Na(+)-translocating NADH-quinone reductase subunit D (nqrD), Pseudomonas aeruginosa

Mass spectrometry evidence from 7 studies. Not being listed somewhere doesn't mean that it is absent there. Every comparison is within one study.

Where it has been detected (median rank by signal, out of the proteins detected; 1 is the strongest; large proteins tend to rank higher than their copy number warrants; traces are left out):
* cultured cells (Pseudomonas aeruginosa with Pseudomonas phage phiKZ): rank 1600 of 3000 (2 studies, 1200 to 2100)
* cultured cells: rank 1700 of 3000 (4 studies, 82 to 2000)
* cultured cells (Pseudomonas aeruginosa with Pseudomonas phage WCHPA-P1): rank 2200 of 3400 (1 study)

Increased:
* Pseudomonas aeruginosa UCBPP-PA14 cells in MOPS minimal medium | 24 h carbon starvation (after nitrogen starvation) vs 48 h nitrogen starvation | 1.7-fold (n=4)

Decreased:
* Pseudomonas aeruginosa cultured in LB medium to early stationary phase | oxaborole-resistant mutant 5 vs wild type | 5.4-fold (n=4)
* Pseudomonas aeruginosa cultured in LB medium to early stationary phase | oxaborole-resistant mutant 7 vs wild type | 5-fold (n=4)
* Pseudomonas aeruginosa cultured in LB medium to early stationary phase | oxaborole-resistant mutant 10 vs wild type | 5.7-fold (n=4)
* Pseudomonas aeruginosa cultured in LB medium to early stationary phase | oxaborole-resistant mutant 11 vs wild type | 4.3-fold (n=4)